Succinate-semialdehyde dehydrogenase (ALDH5A1), Sus scrofa [A0A5G2QIN8]

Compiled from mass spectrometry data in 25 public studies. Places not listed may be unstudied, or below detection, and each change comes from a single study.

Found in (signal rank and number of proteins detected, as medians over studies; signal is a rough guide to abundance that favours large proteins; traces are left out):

• caudate nucleus: no. 230 of 5100 (1 study)
• cerebral cortex: no. 260 of 4600 (1 study)
• granulosa cells: no. 290 of 3700 (2 studies, 270 to 310)
• left ventricle: no. 340 of 5000 (1 study)
• left atrium: no. 370 of 5200 (1 study)
• right ventricle: no. 380 of 5000 (1 study)
• right atrium: no. 440 of 5200 (1 study)
• liver: no. 450 of 3700 (2 studies, 130 to 780)
• heart: no. 410 of 2400 (1 study)
• kidney: no. 510 of 3300 (1 study)
• heart left ventricle: no. 550 of 2400 (2 studies, 480 to 620)
• anterior pituitary cells: no. 940 of 6400 (1 study)
• stomach pylorus: no. 670 of 3000 (1 study)
• jejunum: no. 770 of 3500 (1 study)
• duodenum: no. 820 of 3500 (1 study)
• ileum: no. 870 of 3300 (1 study)
• glomerulus: no. 560 of 1400 (1 study)
• pancreas: no. 1400 of 6500 (2 studies, 1300 to 1600)
• jejunum: no. 680 of 1300 (1 study)
• heart: no. 710 of 1400 (1 study)
• lung: no. 1500 of 4600 (1 study)
• cecum: no. 1300 of 3500 (1 study)
• skeletal muscle: no. 1300 of 3000 (1 study)
• distal colon: no. 1400 of 3200 (1 study)
• longissimus dorsi muscle: no. 2100 of 5100 (1 study)
• pancreatic ductal organoids: no. 3100 of 8300 (1 study)
• lung: no. 3200 of 6100 (1 study)
• endometrium: no. 3500 of 5100 (1 study)

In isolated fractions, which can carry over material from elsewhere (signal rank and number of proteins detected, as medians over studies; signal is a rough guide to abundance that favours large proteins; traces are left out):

• liver, cytosol: no. 190 of 1300 (1 study)
• liver, microsomes: no. 260 of 1600 (1 study)
• liver, microsomes: no. 460 of 1800 (1 study)
• kidney, cytosol: no. 460 of 1600 (1 study)

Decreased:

• PEDV infection vs uninfected control, in jejunum of 7-day-old piglets: 4.3-fold (n=7)
• Duchenne muscular dystrophy model (DMD exon 52 deletion) vs wild type, in skeletal muscle (tibialis cranialis) of 3.5-month-old pigs: 1.9-fold (n=3)

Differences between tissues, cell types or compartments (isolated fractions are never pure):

• jejunum vs proximal colon, in gastrointestinal mucus of adult pig: 1.4-fold higher (n=3)